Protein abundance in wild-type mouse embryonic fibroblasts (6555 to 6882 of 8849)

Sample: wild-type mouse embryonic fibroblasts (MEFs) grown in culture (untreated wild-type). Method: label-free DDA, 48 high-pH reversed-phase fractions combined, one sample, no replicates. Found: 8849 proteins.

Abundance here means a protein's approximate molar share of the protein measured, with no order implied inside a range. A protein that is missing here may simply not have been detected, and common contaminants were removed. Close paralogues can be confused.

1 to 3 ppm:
ATP-binding cassette sub-family C member 3 (Abcc3); Protein ABHD13 (Abhd13); Acyl-coenzyme A thioesterase 11 (Acot11); Probable inactive tRNA-specific adenosine deaminase-like protein 3 (Adat3); Adenylate cyclase type 3 (Adcy3); Adhesion G protein-coupled receptor L1 (Adgrl1); AF4/FMR2 family member 4 (Aff4); Cytosolic carboxypeptidase 1 (Agtpbp1); Dolichyl pyrophosphate Man9GlcNAc2 alpha-1,3-glucosyltransferase (Alg6); AMMECR1-like protein (Ammecr1l); Ankyrin-2 (Ank2); Ankyrin repeat domain-containing protein 39 (Ankrd39); AP-1 complex subunit gamma-like 2 (Ap1g2); AP-4 complex subunit mu-1 (Ap4m1); AP-5 complex subunit beta-1 (Ap5b1); Rho GTPase-activating protein 18 (Arhgap18); Rho guanine nucleotide exchange factor 10-like protein (Arhgef10l); AT-rich interactive domain-containing protein 5B (Arid5b); Aryl hydrocarbon receptor nuclear translocator (Arnt); Arsenite methyltransferase (As3mt); Arf-GAP with SH3 domain, ANK repeat and PH domain-containing protein 2 (Asap2); Alpha-tubulin N-acetyltransferase 1 (Atat1); Activating transcription factor 7-interacting protein 1 (Atf7ip); Autophagy-related protein 13 (Atg13); Sarcoplasmic/endoplasmic reticulum calcium ATPase 1 (Atp2a1); Beta-1,4-galactosyltransferase 3 (B4galt3); Beta-1,4-galactosyltransferase 6 (B4galt6).
Bcl-2-binding component 3 (Bbc3); Breast cancer anti-estrogen resistance protein 1 (Bcar1); Bone morphogenetic protein receptor type-1A (Bmpr1a); BolA-like protein 3 (Bola3); Integrator complex assembly factor BRAT1 (Brat1); Bromodomain-containing protein 9 (Brd9); BTB/POZ domain-containing protein 9 (Btbd9); Protein BTG1 (Btg1); Mitotic checkpoint serine/threonine-protein kinase BUB1 beta (Bub1b); Complement C1s-1 subcomponent (C1s1/C1s2); Calcium/calmodulin-dependent protein kinase type IV (Camk4); Calpain-6 (Capn6); E3 ubiquitin-protein ligase Hakai (Cbll1); E3 SUMO-protein ligase CBX4 (Cbx4); Coiled-coil domain-containing protein 8 homolog (Ccdc8); Coiled-coil domain-containing protein 85C (Ccdc85c); Hematopoietic progenitor cell antigen CD34 (Cd34); CDK5 regulatory subunit-associated protein 2 (Cdk5rap2); Centromere protein C (Cenpc); Centromere-associated protein E (Cenpe); Centrosomal protein of 135 kDa (Cep135); Centrosomal protein 43 (Cep43); Cell growth regulator with RING finger domain protein 1 (Cgrrf1); Cholesin (Chlsn); Carbohydrate sulfotransferase 10 (Chst10); Carbohydrate sulfotransferase 12 (Chst12); Citron Rho-interacting kinase (Cit).
CAP-Gly domain-containing linker protein 3 (Clip3); Dual specificity protein kinase CLK4 (Clk4); Connector enhancer of kinase suppressor of ras 3 (Cnksr3); CCR4-NOT transcription complex subunit 6 (Cnot6); E3 ubiquitin-protein ligase COP1 (Cop1); Protoheme IX farnesyltransferase, mitochondrial (Cox10); Death domain-containing protein CRADD (Cradd); Cysteine-rich motor neuron 1 protein (Crim1); Rootletin (Crocc); Cartilage acidic protein 1 (Crtac1); Beta/gamma crystallin domain-containing protein 3 (Crybg3); Chondroitin sulfate N-acetylgalactosaminyltransferase 1 (Csgalnact1); Cathepsin O (Ctso); Pre-mRNA-splicing factor CWC25 homolog (Cwc25); Cytochrome b5 reductase 4 (Cyb5r4); Cytoglobin (Cygb); Phospholipase DDHD1 (Ddhd1); DNA damage-inducible transcript 4 protein (Ddit4); Probable ATP-dependent RNA helicase DDX28 (Ddx28); DENN domain-containing protein 1A (Dennd1a); Disks large-associated protein 5 (Dlgap5); DNA (cytosine-5)-methyltransferase 3A (Dnmt3a); Protein DOP1A (Dop1a); UDP-N-acetylglucosamine--dolichyl-phosphate N-acetylglucosaminephosphotransferase (Dpagt1); tRNA-dihydrouridine(20) synthase [NAD(P)+]-like (Dus2); Dual specificity protein phosphatase 19 (Dusp19); Dymeclin (Dym).
Dynein light chain Tctex-type protein 2B (Dynlt2b); E3 ubiquitin-protein ligase DZIP3 (Dzip3); E2F-associated phosphoprotein (Eapp); Endothelin-converting enzyme 2 (Ece2); ER degradation-enhancing alpha-mannosidase-like protein 1 (Edem1); ETS-related transcription factor Elf-1 (Elf1); Endosome-associated-trafficking regulator 1 (Entr1); E1A-binding protein p400 (Ep400); Exonuclease 3'-5' domain-containing protein 2 (Exd2); Exocyst complex component 6 (Exoc6); Protein FAM193A (Fam193a); Protein FAM234B (Fam234b); Protein FAM76A (Fam76a); Leucine repeat adapter protein 25 (Fam89b); Phenylalanine--tRNA ligase, mitochondrial (Fars2); F-box/WD repeat-containing protein 2 (Fbxw2); Protein fem-1 homolog C (Fem1c); FERRY endosomal RAB5 effector complex subunit 3 (Ferry3); FHF complex subunit HOOK-interacting protein 1B (Fhip1b); Flt3-interacting zinc finger protein 1 (Fiz1); FK506-binding protein-like (Fkbpl); Folliculin-interacting protein 1 (Fnip1); Forkhead box protein C2 (Foxc2/Foxl1); Forkhead box protein O1 (Foxo1); Polypeptide N-acetylgalactosaminyltransferase 17 (Galnt17); Growth/differentiation factor 15 (Gdf15); Glycerophosphodiester phosphodiesterase domain-containing protein 5 (Gdpd5).
Glycoprotein integral membrane protein 1 (Ginm1); Gap junction beta-2 protein (Gjb2); G kinase-anchoring protein 1 (Gkap1); Glucocorticoid modulatory element-binding protein 2 (Gmeb2); Guanine nucleotide-binding protein G(I)/G(S)/G(O) subunit gamma-7 (Gng7); GTP-binding protein 2 (Gtpbp2); 5-taurinomethyluridine-[tRNA] synthase subunit GTPB3, mitochondrial (Gtpbp3); Very-long-chain (3R)-3-hydroxyacyl-CoA dehydratase 4 (Hacd4); Abasic site processing protein HMCES (Hmces); 3-hydroxy-3-methylglutaryl-coenzyme A reductase (Hmgcr); High mobility group nucleosome-binding domain-containing protein 5 (Hmgn5); Homer protein homolog 2 (Homer2); BLOC-2 complex member HPS5 (Hps5); Radiation-inducible immediate-early gene IEX-1 (Ier3); Intermediate filament family orphan 2 (Iffo2); Immunoglobulin superfamily DCC subclass member 4 (Igdcc4); Immunoglobulin superfamily member 3 (Igsf3); Protein ILRUN (Ilrun); Interferon regulatory factor 5 (Irf5); Interferon regulatory factor 9 (Irf9); Insulin receptor substrate 2 (Irs2); Iron-sulfur cluster assembly 2 homolog, mitochondrial (Isca2); Integral membrane protein 2A (Itm2a); Protein ITPRID2 (Itprid2); Histone acetyltransferase KAT6A (Kat6a); KATNB1-like protein 1 (Katnbl1); BTB/POZ domain-containing protein KCTD15 (Kctd15).
BTB/POZ domain-containing protein KCTD21 (Kctd21); BTB/POZ domain-containing protein KCTD3 (Kctd3); BTB/POZ domain-containing protein KCTD7 (Kctd7); Lysine-specific demethylase 5B (Kdm5b); Lysine-specific demethylase 6A (Kdm6a); Protein KHNYN (Khnyn); Kinesin-like protein KIF14 (Kif14); Kinesin-like protein KIF16B (Kif16b); Kinesin-like protein KIF3C (Kif3c); Kinesin heavy chain isoform 5C (Kif5c); KICSTOR complex protein kaptin (Kptn); Kynurenine--oxoglutarate transaminase 1 (Kyat1); Purine nucleoside phosphorylase LACC1 (Lacc1); Leukocyte receptor cluster member 1 homolog (Leng1); Protein lin-54 homolog (Lin54); Protein lin-7 homolog A (Lin7a); Protein lin-9 homolog (Lin9); Volume-regulated anion channel subunit LRRC8E (Lrrc8e); Lysosomal enzyme trafficking factor (Lyset); Leucine zipper putative tumor suppressor 3 (Lzts3); Melanoma-associated antigen E1 (Magee1); Microtubule-associated protein 2 (Map2); Mitogen-activated protein kinase kinase kinase 4 (Map3k4); MAP7 domain-containing protein 3 (Map7d3); Mitogen-activated protein kinase-binding protein 1 (Mapkbp1); MAP3K12-binding inhibitory protein 1 (Mbip); Guanine nucleotide exchange factor DBS (Mcf2l).
Malignant T-cell-amplified sequence 2 (Mcts2); MyoD family inhibitor domain-containing protein (Mdfic); Mediator of RNA polymerase II transcription subunit 29 (Med29); Calcium uptake protein 3, mitochondrial (Micu3); DNA mismatch repair protein Mlh1 (Mlh1); ATPase MORC2A (Morc2a); Motile sperm domain-containing protein 1 (Mospd1); MRG/MORF4L-binding protein (Mrgbp); rRNA methyltransferase 1, mitochondrial (Mrm1); Metal-response element-binding transcription factor 2 (Mtf2); Methylenetetrahydrofolate reductase (NADPH) (Mthfr); Myotubularin-related protein 12 (Mtmr12); Phosphatidylinositol-3,5-bisphosphate 3-phosphatase MTMR14 (Mtmr14); 5-taurinomethyluridine-[tRNA] synthase subunit MTO1, mitochondrial (Mto1); Mitochondrial translation release factor in rescue (Mtrfr); Unconventional myosin-If (Myo1f); N-alpha-acetyltransferase 80 (Naa80); Alpha/beta-tubulin-N-acetyltransferase 9 (Nat9); Nuclear factor of activated T-cells, cytoplasmic 1 (Nfatc1); Nuclear factor related to kappa-B-binding protein (Nfrkb); Nucleoside diphosphate kinase 6 (Nme6); Nicotinamide N-methyltransferase (Nnmt); GATOR1 complex protein NPRL3 (Nprl3); tRNA (cytosine(72)-C(5))-methyltransferase NSUN6 (Nsun6); Oxidized purine nucleoside triphosphate hydrolase (Nudt1); m7GpppN-mRNA hydrolase NUDT17 (Nudt17); Metalloendopeptidase OMA1, mitochondrial (Oma1).
PAN2-PAN3 deadenylation complex catalytic subunit Pan2 (Pan2); Presenilin-associated rhomboid-like protein, mitochondrial (Parl); Paired box protein Pax-6 (Pax6); Polycomb group RING finger protein 3 (PcgF3); Polycomb group RING finger protein 6 (Pcgf6); Pericentrin (Pcnt); Peroxisomal targeting signal 2 receptor (Pex7); PHD finger protein 11 (Phf11); Phytanoyl-CoA dioxygenase, peroxisomal (Phyh); E3 SUMO-protein ligase PIAS4 (Pias4); GPI alpha-1,4-mannosyltransferase I, catalytic subunit (Pigm); Phosphatidylinositol N-acetylglucosaminyltransferase subunit Q (Pigq); Glucosaminyl-phosphatidylinositol-acyltransferase PIGW (Pigw); Phosphatidylinositol 4,5-bisphosphate 3-kinase catalytic subunit alpha isoform (Pik3ca); Pleckstrin homology domain-containing family H member 2 (Plekhh2); Phospholipid phosphatase 5 (Plpp5); Polyamine-modulated factor 1 (Pmf1); Patatin-like phospholipase domain-containing protein 2 (Pnpla2); POC1 centriolar protein homolog A (Poc1a); Podocan (Podn); DNA-directed RNA polymerase II subunit GRINL1A (Polr2m); Protein phosphatase 1H (Ppm1h); PRKR-interacting protein 1 (Prkrip1); Mitochondrial ribonuclease P catalytic subunit (Prorp); Pre-mRNA-splicing factor 18 (Prpf18); L-seryl-tRNA(Sec) kinase (Pstk); Receptor-type tyrosine-protein phosphatase-like N (Ptprn).
Receptor-type tyrosine-protein phosphatase S (Ptprs); 2-phosphoxylose phosphatase 1 (Pxylp1); UPF0461 protein C5orf24 homolog (Q80X32); Rab11 family-interacting protein 1 (Rab11fip1); Ras-related protein Rab-39A (Rab39a); Guanine nucleotide exchange factor for Rab-3A (Rab3il1); Rap1 GTPase-activating protein 2 (Rap1gap2); Putative ribosome-binding factor A, mitochondrial (Rbfa); RNA-binding protein 12B-B (Rbm12b2); RNA-binding protein 47 (Rbm47); Reelin (Reln); Regulatory factor X-associated protein (Rfxap); Regulator of G-protein signaling 12 (Rgs12); Regulator of G-protein signaling 3 (Rgs3); Rho-related BTB domain-containing protein 3 (Rhobtb3); Ribonuclease H1 (Rnaseh1); E3 ubiquitin-protein ligase RNF10 (Rnf10); E3 ubiquitin-protein ligase RNF123 (Rnf123); RING finger protein 141 (Rnf141); E3 ubiquitin-protein ligase Rnf220 (Rnf220); E3 ubiquitin-protein ligase RNF31 (Rnf31); E3 ubiquitin-protein ligase RNF5 (Rnf5); E3 ubiquitin-protein ligase RNFT1 (Rnft1); Roundabout homolog 1 (Robo1); Protein rogdi homolog (Rogdi); Putative RNA polymerase II subunit B1 CTD phosphatase Rpap2 (Rpap2); RING finger and SPRY domain-containing protein 1 (Rspry1).
Arginine/serine-rich coiled-coil protein 2 (Rsrc2); RING1 and YY1-binding protein (Rybp); S-adenosylmethionine sensor upstream of mTORC1 (Samtor); Spindle assembly abnormal protein 6 homolog (Sass6); Splicing regulator SDE2 (Sde2); SEC14-like protein 2 (Sec14l2); SH3 domain-binding protein 5-like (Sh3bp5l); SH3 domain-containing protein 19 (Sh3d19); Protein shisa-5 (Shisa5); Signal-induced proliferation-associated 1-like protein 2 (Sipa1l2); Sodium-coupled neutral amino acid symporter 1 (Slc38a1); Electrogenic sodium bicarbonate cotransporter 1 (Slc4a4); Sodium/calcium exchanger 1 (Slc8a1); Mothers against decapentaplegic homolog 1 (Smad1); Mothers against decapentaplegic homolog 3 (Smad3); SWI/SNF-related matrix-associated actin-dependent regulator of chromatin subfamily A member 2 (Smarca2); Striated muscle-specific serine/threonine-protein kinase (Speg); Msx2-interacting protein (Spen); Protein SREK1IP1 (Srek1ip1); Sarcospan (Sspn); Lactosylceramide alpha-2,3-sialyltransferase (St3gal5); START domain-containing protein 10 (Stard10); Serine/threonine-protein kinase 11-interacting protein (Stk11ip); Serine/threonine-protein kinase 26 (Stk26); Syntaxin-binding protein 4 (Stxbp4); SUN domain-containing ossification factor (Suco); Surfeit locus protein 2 (Surf2).
Synergin gamma (Synrg); Transcriptional adapter 3 (Tada3); TAF5-like RNA polymerase II p300/CBP-associated factor-associated factor 65 kDa subunit 5L (Taf5l); Transcription initiation factor TFIID subunit 7 (Taf7); Protein TANC1 (Tanc1); TBC1 domain family member 1 (Tbc1d1); TBC1 domain family member 7 (Tbc1d7); Thromboxane-A synthase (Tbxas1); Transcription factor 12 (Tcf12); G/T mismatch-specific thymine DNA glycosylase (Tdg); Transcriptional enhancer factor TEF-5 (Tead3); Tectonin beta-propeller repeat-containing protein 1 (Tecpr1); AP-4 complex accessory subunit Tepsin (Tepsin); Dimethyladenosine transferase 2, mitochondrial (Tfb2m); Transcription factor EB (Tfeb); Protein timeless homolog (Timeless); Toll-like receptor 13 (Tlr13); Transmembrane protein 106C (Tmem106c); Transmembrane protein 177 (Tmem177); Transmembrane protein 186 (Tmem186); Protein O-mannosyl-transferase TMEM260 (Tmem260); Transmembrane protein 98 (Tmem98); Tumor necrosis factor receptor superfamily member 1B (Tnfrsf1b); Trinucleotide repeat-containing gene 6A protein (Tnrc6a); Protein Tob2 (Tob2); DNA topoisomerase 2-binding protein 1 (Topbp1); E3 ubiquitin-protein ligase TRIM23 (Trim23).
tRNA dimethylallyltransferase (Trit1); Short transient receptor potential channel 4-associated protein (Trpc4ap); Transient receptor potential cation channel subfamily M member 4 (Trpm4); E3 ubiquitin-protein ligase TTC3 (Ttc3); TELO2-interacting protein 1 homolog (Tti1); Protein tweety homolog 2 (Ttyh2); Speckle targeted PIP5K1A-regulated poly(A) polymerase (Tut1); Thioredoxin domain-containing protein 11 (Txndc11); Thioredoxin reductase 3 (Txnrd3); tRNA wybutosine-synthesizing protein 3 homolog (Tyw3); Ubiquitin-associated and SH3 domain-containing protein B (Ubash3b); Ubinuclein-2 (Ubn2); UDP-glucuronosyltransferase 2A3 (Ugt2a3); Serine/threonine-protein kinase ULK2 (Ulk2); V-set and immunoglobulin domain-containing protein 10 (Vsig10); WD repeat-containing protein 47 (Wdr47); Zinc finger BED domain-containing protein 3 (Zbed3); Zinc finger CCCH-type antiviral protein 1-like (Zc3hav1l); Zinc finger CCHC domain-containing protein 9 (Zcchc9); Palmitoyltransferase ZDHHC17 (Zdhhc17); Palmitoyltransferase ZDHHC6 (Zdhhc6); Zinc finger E-box-binding homeobox 2 (Zeb2); Protein zer-1 homolog (Zer1); E3 ubiquitin-protein ligase ZFP91 (Zfp91); Zinc finger X-chromosomal protein (Zfx); Abscission/NoCut checkpoint regulator (Zfyve19); Protrudin (Zfyve27).
Zinc fingers and homeoboxes protein 1 (Zhx1); Zinc finger protein 428 (Znf428); Zinc finger HIT domain-containing protein 1 (Znhit1); E3 ubiquitin-protein ligase ZNRF2 (Znrf2).